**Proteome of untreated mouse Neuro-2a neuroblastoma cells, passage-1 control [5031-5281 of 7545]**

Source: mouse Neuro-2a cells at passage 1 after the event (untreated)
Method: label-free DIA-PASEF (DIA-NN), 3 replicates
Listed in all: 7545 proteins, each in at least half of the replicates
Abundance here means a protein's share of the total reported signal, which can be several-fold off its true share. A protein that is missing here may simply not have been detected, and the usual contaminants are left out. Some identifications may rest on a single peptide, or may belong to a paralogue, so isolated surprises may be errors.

| rank | symbol | protein | amount (ppm) |
| --- | --- | --- | --- |
| 5031 | Tcf12 | Transcription factor 12 | 22 |
| 5032 | Cuta | Protein CutA | 22 |
| 5033 | Abcf3 | ATP-binding cassette sub-family F member 3 | 22 |
| 5034 | Lcmt1 | Leucine carboxyl methyltransferase 1 | 22 |
| 5035 | F2r | Proteinase-activated receptor 1 | 22 |
| 5036 | Supt3 | SPT3, SAGA and STAGA complex component | 22 |
| 5037 | Fcgrt | IgG receptor FcRn large subunit p51 | 22 |
| 5038 | Abi2 | Abl interactor 2 | 22 |
| 5039 | Clp1 | Polyribonucleotide 5'-hydroxyl-kinase Clp1 | 22 |
| 5040 | Eif2ak3 | Eukaryotic translation initiation factor 2-alpha kinase 3 | 22 |
| 5041 | Med28 | Mediator of RNA polymerase II transcription subunit 28 | 22 |
| 5042 | Otud4 | OTU domain-containing protein 4 | 22 |
| 5043 | Usp22 | Ubiquitin carboxyl-terminal hydrolase 22 | 22 |
| 5044 | Chn2 | Chimaerin | 22 |
| 5045 | Pex10 | Peroxisome biogenesis factor 10 | 22 |
| 5046 | Aagab | Alpha- and gamma-adaptin-binding protein p34 | 22 |
| 5047 | Skt | Sickle tail protein | 22 |
| 5048 | Phf21b | PHD finger protein 21B | 22 |
| 5049 | Med1 | Mediator of RNA polymerase II transcription subunit 1 | 22 |
| 5050 | Mxra8 | Matrix remodeling-associated protein 8 | 22 |
| 5051 | Tada3 | Transcriptional adapter 3 | 21 |
| 5052 | Kti12 | Protein KTI12 homolog | 21 |
| 5053 | Sel1l3 | Protein sel-1 homolog 3 | 21 |
| 5054 | Dvl3/Dvl1 | Segment polarity protein dishevelled homolog DVL-3 | 21 |
| 5055 | Crbn | Protein cereblon | 21 |
| 5056 | Casc3 | Protein CASC3 | 21 |
| 5057 | 5730455P16Rik | Protein Njmu-R1 | 21 |
| 5058 | Vmn2r74 | Vomeronasal 2, receptor 74 | 21 |
| 5059 | Necap2 | Adaptin ear-binding coat-associated protein 2 | 21 |
| 5060 | Snw1 | SNW domain-containing protein 1 | 21 |
| 5061 | Ncdn | Neurochondrin | 21 |
| 5062 | Atp2b2 | Plasma membrane calcium-transporting ATPase 2 | 21 |
| 5063 | Scap | Sterol regulatory element-binding protein cleavage-activating protein | 21 |
| 5064 | Tprg1l | Tumor protein p63-regulated gene 1-like protein | 21 |
| 5065 | Sptlc1 | Serine palmitoyltransferase 1 | 21 |
| 5066 | Arvcf | Splicing regulator ARVCF | 21 |
| 5067 | Mdm1 | Nuclear protein MDM1 | 21 |
| 5068 | Mark2 | Serine/threonine-protein kinase MARK2 | 21 |
| 5069 | Net1 | Neuroepithelial cell-transforming gene 1 protein | 21 |
| 5070 | Dock9 | Dedicator of cytokinesis protein 9 | 21 |
| 5071 | Gemin4 | Gem (Nuclear organelle) associated protein 4 | 21 |
| 5072 | Arhgap10 | Rho GTPase-activating protein 10 | 21 |
| 5073 | Med21 | Mediator of RNA polymerase II transcription subunit 21 | 21 |
| 5074 | Ube2g1 | Ubiquitin-conjugating enzyme E2 G1 | 21 |
| 5075 | Dlg4 | Disks large homolog 4 | 21 |
| 5076 | Otud7b | OTU domain-containing protein 7B | 21 |
| 5077 | Mtfp1 | Mitochondrial fission process protein 1 | 21 |
| 5078 | Acss2 | Acetyl-coenzyme A synthetase, cytoplasmic | 21 |
| 5079 | Tigar | Fructose-2,6-bisphosphatase TIGAR | 21 |
| 5080 | Prim2 | DNA primase large subunit | 21 |
| 5081 | Fars2 | Phenylalanine--tRNA ligase, mitochondrial | 21 |
| 5082 | Aldh16a1 | Aldehyde dehydrogenase family 16 member A1 | 21 |
| 5083 | Mdp1 | Magnesium-dependent phosphatase 1 | 21 |
| 5084 | Mbip | MAP3K12-binding inhibitory protein 1 | 21 |
| 5085 | Znf654 | Zinc finger protein 654 | 21 |
| 5086 | Arid3a | AT-rich interactive domain-containing protein 3A | 21 |
| 5087 | Pnpo | Pyridoxine-5'-phosphate oxidase | 21 |
| 5088 | Cdyl | Chromodomain Y-like protein | 21 |
| 5089 | Eogt | EGF domain-specific O-linked N-acetylglucosamine transferase | 21 |
| 5090 | Ypel5 | Protein yippee-like 5 | 21 |
| 5091 | E2f3 | Transcription factor E2F3 | 21 |
| 5092 | Alkbh3 | Alpha-ketoglutarate-dependent dioxygenase alkB homolog 3 | 21 |
| 5093 | Rspry1 | RING finger and SPRY domain-containing protein 1 | 21 |
| 5094 | Znf22 | Zinc finger protein 22 | 21 |
| 5095 | Ddhd1 | Phospholipase DDHD1 | 21 |
| 5096 | Eif3m | Eukaryotic translation initiation factor 3 subunit M | 21 |
| 5097 | Sting1 | Stimulator of interferon genes protein | 21 |
| 5098 | Pdcd2 | Programmed cell death protein 2 | 21 |
| 5099 | Hmcn1 | Hemicentin-1 | 21 |
| 5100 | Ring1 | E3 ubiquitin-protein ligase RING1 | 21 |
| 5101 | Ralbp1 | RalA-binding protein 1 | 21 |
| 5102 | Kank2 | KN motif and ankyrin repeat domain-containing protein 2 | 21 |
| 5103 | Cd40 | Tumor necrosis factor receptor superfamily member 5 | 21 |
| 5104 | Fam185a | Protein FAM185A | 21 |
| 5105 | Anapc10 | Anaphase-promoting complex subunit 10 | 21 |
| 5106 | Lcor | Ligand-dependent corepressor | 21 |
| 5107 | Mettl16 | RNA N(6)-adenosine-methyltransferase METTL16 | 21 |
| 5108 | Rsbn1 | Lysine-specific demethylase 9 | 21 |
| 5109 | Pcgf6 | Polycomb group RING finger protein 6 | 21 |
| 5110 | Tln2 | Talin-2 | 21 |
| 5111 | Ttc14 | Tetratricopeptide repeat protein 14 | 21 |
| 5112 | Slc25a39 | Mitochondrial glutathione transporter SLC25A39 | 21 |
| 5113 | Stx11 | Syntaxin-11 | 21 |
| 5114 | Taf1c | TATA box-binding protein-associated factor RNA polymerase I subunit C | 21 |
| 5115 | Cbfb | Core-binding factor subunit beta | 21 |
| 5116 | Ambra1 | Activating molecule in BECN1-regulated autophagy protein 1 | 21 |
| 5117 | Cc2d1a | Coiled-coil and C2 domain-containing protein 1A | 21 |
| 5118 | Mical3 | [F-actin]-monooxygenase MICAL3 | 21 |
| 5119 | Armh3 | Armadillo-like helical domain-containing protein 3 | 21 |
| 5120 | Hdhd2 | Haloacid dehalogenase-like hydrolase domain-containing protein 2 | 21 |
| 5121 | Snx15 | Sorting nexin-15 | 21 |
| 5122 | Rsrc2 | Arginine/serine-rich coiled-coil protein 2 | 21 |
| 5123 | Coq8b | Atypical kinase COQ8B, mitochondrial | 21 |
| 5124 | Il10rb | Interleukin-10 receptor subunit beta | 21 |
| 5125 | Sin3b | Paired amphipathic helix protein Sin3b | 21 |
| 5126 | Cep20 | Centrosomal protein 20 | 21 |
| 5127 | Zdhhc13 | Palmitoyltransferase ZDHHC13 | 21 |
| 5128 | St3gal5 | Lactosylceramide alpha-2,3-sialyltransferase | 21 |
| 5129 | Tmem65 | Transmembrane protein 65 | 21 |
| 5130 | Zfpm1 | Zinc finger protein ZFPM1 | 21 |
| 5131 | Tbp/Tbpl2 | TATA-box-binding protein | 21 |
| 5132 | Dus3l | tRNA-dihydrouridine(47) synthase | 21 |
| 5133 | Q8C3W1 | Uncharacterized protein C1orf198 homolog | 21 |
| 5134 | Zc3h7a | Zinc finger CCCH type-containing 7 A | 21 |
| 5135 | Evi5 | Ecotropic viral integration site 5 protein | 21 |
| 5136 | Amacr | Alpha-methylacyl-CoA racemase | 21 |
| 5137 | Srebf2 | Sterol regulatory element-binding protein 2 | 21 |
| 5138 | Serhl | Serine hydrolase-like protein | 21 |
| 5139 | Vcpkmt | Protein N-lysine methyltransferase METTL21D | 21 |
| 5140 | Ace | Angiotensin-converting enzyme | 21 |
| 5141 | Rasa1 | RAS p21 protein activator 1 | 21 |
| 5142 | Nme7 | Nucleoside diphosphate kinase homolog 7 | 21 |
| 5143 | Lin54 | Protein lin-54 homolog | 21 |
| 5144 | Sall2 | Sal-like protein 2 | 21 |
| 5145 | Cfap410 | Cilia- and flagella-associated protein 410 | 21 |
| 5146 | Sgo1 | Shugoshin 1 | 21 |
| 5147 | Cc2d1b | Coiled-coil and C2 domain-containing protein 1B | 21 |
| 5148 | Gls2 | Glutaminase liver isoform, mitochondrial | 21 |
| 5149 | Telo2 | Telomere length regulation protein TEL2 homolog | 21 |
| 5150 | Mpv17 | Mitochondrial inner membrane protein Mpv17 | 20 |
| 5151 | Notch2 | Neurogenic locus notch homolog protein 2 | 20 |
| 5152 | Dmac2l | ATP synthase subunit s, mitochondrial | 20 |
| 5153 | Mfn1 | Mitofusin-1 | 20 |
| 5154 | Adarb1 | Double-stranded RNA-specific editase 1 | 20 |
| 5155 | Frs2 | Fibroblast growth factor receptor substrate 2 | 20 |
| 5156 | Prr12 | Proline-rich protein 12 | 20 |
| 5157 | Tst | Thiosulfate sulfurtransferase | 20 |
| 5158 | Ppfibp1 | Liprin-beta-1 | 20 |
| 5159 | Atraid | All-trans retinoic acid-induced differentiation factor | 20 |
| 5160 | Rnf13 | E3 ubiquitin-protein ligase RNF13 | 20 |
| 5161 | Spg11 | Spatacsin | 20 |
| 5162 | Rims2 | Regulating synaptic membrane exocytosis protein 2 | 20 |
| 5163 | Chchd4 | Mitochondrial intermembrane space import and assembly protein 40 | 20 |
| 5164 | Arhgap26 | Rho GTPase-activating protein 26 | 20 |
| 5165 | Mtmr7 | Phosphatidylinositol-3-phosphate phosphatase MTMR7 | 20 |
| 5166 | Tm2d2 | TM2 domain-containing protein 2 | 20 |
| 5167 | Vps39 | Vam6/Vps39-like protein | 20 |
| 5168 | Dchs1 | Protocadherin-16 | 20 |
| 5169 | Parg | Poly(ADP-ribose) glycohydrolase | 20 |
| 5170 | Rbmx2 | RNA-binding motif protein, X-linked 2 | 20 |
| 5171 | Insm1 | Insulinoma-associated protein 1 | 20 |
| 5172 | Rfx3/Rfx2 | Transcription factor RFX3 | 20 |
| 5173 | Slc25a19 | Mitochondrial thiamine pyrophosphate carrier | 20 |
| 5174 | Yju2b | Probable splicing factor YJU2B | 20 |
| 5175 | Mvd | Diphosphomevalonate decarboxylase | 20 |
| 5176 | Tpbg | Trophoblast glycoprotein | 20 |
| 5177 | Uros | Uroporphyrinogen-III synthase | 20 |
| 5178 | Znf668 | Zinc finger protein 668 | 20 |
| 5179 | Bok | Bcl-2-related ovarian killer protein | 20 |
| 5180 | Htr3a | 5-hydroxytryptamine receptor 3A | 20 |
| 5181 | Gstm2 | Glutathione S-transferase Mu 2 | 20 |
| 5182 | Yeats2 | YEATS domain-containing protein 2 | 20 |
| 5183 | Dnajc14 | DnaJ homolog subfamily C member 14 | 20 |
| 5184 | Uprt | Uracil phosphoribosyltransferase homolog | 20 |
| 5185 | Stard13 | StAR-related lipid transfer protein 13 | 20 |
| 5186 | Vps37a | Vacuolar protein sorting-associated protein 37A | 20 |
| 5187 | Podxl | Podocalyxin | 20 |
| 5188 | Fbxo38 | F-box only protein 38 | 20 |
| 5189 | Extl2 | Exostosin-like 2 | 20 |
| 5190 | Nlrp4a | NACHT, LRR and PYD domains-containing protein 4A | 20 |
| 5191 | Gfer | FAD-linked sulfhydryl oxidase ALR | 20 |
| 5192 | Magi1 | Membrane-associated guanylate kinase, WW and PDZ domain-containing protein 1 | 20 |
| 5193 | Hip1r | Huntingtin-interacting protein 1-related protein | 20 |
| 5194 | Whr1 | Winged helix repair factor 1 | 20 |
| 5195 | Gpr137b | Integral membrane protein GPR137B | 20 |
| 5196 | Rtl1 | Retrotransposon-like protein 1 | 20 |
| 5197 | Slc4a7 | Sodium bicarbonate cotransporter 3 | 20 |
| 5198 | Hycc2/Hycc1 | Hyccin 2 | 20 |
| 5199 | Tubgcp5 | Gamma-tubulin complex component 5 | 20 |
| 5200 | Bnip3 | BCL2/adenovirus E1B 19 kDa protein-interacting protein 3 | 20 |
| 5201 | Xpnpep1 | Xaa-Pro aminopeptidase 1 | 20 |
| 5202 | Cep135 | Centrosomal protein of 135 kDa | 20 |
| 5203 | B4galt5 | Beta-1,4-galactosyltransferase 5 | 20 |
| 5204 | Tfeb | Transcription factor EB | 20 |
| 5205 | Znf800 | Zinc finger protein 800 | 20 |
| 5206 | Jarid2 | Protein Jumonji | 20 |
| 5207 | Isg15 | Ubiquitin-like protein ISG15 | 20 |
| 5208 | Itga5 | Integrin alpha-5 | 20 |
| 5209 | Adam23 | Disintegrin and metalloproteinase domain-containing protein 23 | 20 |
| 5210 | Reep3 | Receptor expression-enhancing protein 3 | 20 |
| 5211 | Arb2a | Cotranscriptional regulator ARB2A | 20 |
| 5212 | Mideas | Mitotic deacetylase-associated SANT domain protein | 20 |
| 5213 | Wdr4 | tRNA (guanine-N(7)-)-methyltransferase non-catalytic subunit WDR4 | 20 |
| 5214 | Smg9 | Nonsense-mediated mRNA decay factor SMG9 | 20 |
| 5215 | Polr1h | DNA-directed RNA polymerase I subunit RPA12 | 20 |
| 5216 | Apbb1ip | Amyloid beta A4 precursor protein-binding family B member 1-interacting protein | 20 |
| 5217 | Npdc1 | Neural proliferation differentiation and control protein 1 | 20 |
| 5218 | Hsdl2 | Hydroxysteroid dehydrogenase-like protein 2 | 20 |
| 5219 | Trappc10 | Trafficking protein particle complex subunit 10 | 20 |
| 5220 | Spc25 | Kinetochore protein Spc25 | 20 |
| 5221 | Irf3 | Interferon regulatory factor 3 | 20 |
| 5222 | Agpat2 | 1-acyl-sn-glycerol-3-phosphate acyltransferase beta | 20 |
| 5223 | Sc5d | Lathosterol oxidase | 20 |
| 5224 | Nek7 | Serine/threonine-protein kinase Nek7 | 20 |
| 5225 | Taf1d | TATA box-binding protein-associated factor RNA polymerase I subunit D | 20 |
| 5226 | Rhbdf1 | Inactive rhomboid protein 1 | 20 |
| 5227 | Rxrb/Rxrg/Rxra | Retinoic acid receptor RXR-beta | 20 |
| 5228 | Kmt2c | Histone-lysine N-methyltransferase 2C | 20 |
| 5229 | Ankmy2 | Ankyrin repeat and MYND domain-containing protein 2 | 20 |
| 5230 | Reps2 | RalBP1-associated Eps domain-containing protein 2 | 20 |
| 5231 | Vrk3 | Serine/threonine-protein kinase VRK3 | 20 |
| 5232 | Atf7ip | Activating transcription factor 7-interacting protein 1 | 20 |
| 5233 | Prkca | Protein kinase C | 20 |
| 5234 | Fsd1 | Fibronectin type III and SPRY domain-containing protein 1 | 20 |
| 5235 | Kifbp | KIF-binding protein | 20 |
| 5236 | Leng1 | Leukocyte receptor cluster member 1 homolog | 20 |
| 5237 | Sh3bp1 | SH3 domain-binding protein 1 | 20 |
| 5238 | Chmp7 | Charged multivesicular body protein 7 | 20 |
| 5239 | Snrnp48 | U11/U12 small nuclear ribonucleoprotein 48 kDa protein | 20 |
| 5240 | Atp11a/Atp11b/Atp11c | Phospholipid-transporting ATPase IH | 20 |
| 5241 | Ankrd28 | Serine/threonine-protein phosphatase 6 regulatory ankyrin repeat subunit A | 20 |
| 5242 | Triobp | TRIO and F-actin-binding protein | 20 |
| 5243 | Aim2 | Interferon-inducible protein AIM2 | 20 |
| 5244 | Stim2 | Stromal interaction molecule 2 | 20 |
| 5245 | Amd2/Amd1 | S-adenosylmethionine decarboxylase proenzyme 2 | 20 |
| 5246 | Rbfa | Putative ribosome-binding factor A, mitochondrial | 20 |
| 5247 | Chka | Choline kinase alpha | 20 |
| 5248 | Mark1/Mark3 | Serine/threonine-protein kinase MARK1 | 20 |
| 5249 | Kdm2a | Lysine-specific demethylase 2A | 20 |
| 5250 | Ric3 | Protein RIC-3 | 20 |
| 5251 | Snx7 | Sorting nexin-7 | 20 |
| 5252 | Cds2 | Phosphatidate cytidylyltransferase 2 | 20 |
| 5253 | F3 | Tissue factor | 20 |
| 5254 | Mindy3 | Ubiquitin carboxyl-terminal hydrolase MINDY-3 | 20 |
| 5255 | DSCC1 | Sister chromatid cohesion protein DCC1 | 20 |
| 5256 | Ranbp9 | Ran-binding protein 9 | 20 |
| 5257 | Gon4l | GON-4-like protein | 20 |
| 5258 | Gpatch11 | G patch domain-containing protein 11 | 20 |
| 5259 | Tmtc4 | Protein O-mannosyl-transferase TMTC4 | 20 |
| 5260 | Jmjd6 | Bifunctional arginine demethylase and lysyl-hydroxylase JMJD6 | 20 |
| 5261 | Fam114a1 | Protein Noxp20 | 20 |
| 5262 | Usp30 | Ubiquitin carboxyl-terminal hydrolase 30 | 20 |
| 5263 | Cox16 | Cytochrome c oxidase assembly protein COX16 homolog, mitochondrial | 20 |
| 5264 | Dot1l | Histone-lysine N-methyltransferase, H3 lysine-79 specific | 20 |
| 5265 | Ahi1 | Jouberin | 20 |
| 5266 | 2700062C07Rik | UPF0711 protein C18orf21 homolog | 20 |
| 5267 | Ero1b | ERO1-like protein beta | 19 |
| 5268 | Ipo8 | Importin-8 | 19 |
| 5269 | Itga2 | Integrin alpha-2 | 19 |
| 5270 | Znf513 | Zinc finger protein 513 | 19 |
| 5271 | Plxnc1 | Plexin-C1 | 19 |
| 5272 | Clcn3 | H(+)/Cl(-) exchange transporter 3 | 19 |
| 5273 | Kdm2b | Lysine-specific demethylase 2B | 19 |
| 5274 | Adck1 | AarF domain-containing protein kinase 1 | 19 |
| 5275 | Slc5a6 | Sodium-dependent multivitamin transporter | 19 |
| 5276 | Mtfr2 | Mitochondrial fission regulator 2 | 19 |
| 5277 | Camsap1 | Calmodulin-regulated spectrin-associated protein 1 | 19 |
| 5278 | Mnd1 | Meiotic nuclear division protein 1 homolog | 19 |
| 5279 | Atp9b | Probable phospholipid-transporting ATPase IIB | 19 |
| 5280 | Rasal3 | RAS protein activator like-3 | 19 |
| 5281 | Ncoa6 | Nuclear receptor coactivator 6 | 19 |